PA 44:12

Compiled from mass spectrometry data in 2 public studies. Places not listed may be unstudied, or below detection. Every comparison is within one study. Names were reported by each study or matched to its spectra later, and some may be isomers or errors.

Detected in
kidney (Mus musculus): 2 studies
blood plasma (Mus musculus): 1 study
retina (Mus musculus): 1 study
sciatic nerve (Mus musculus): 1 study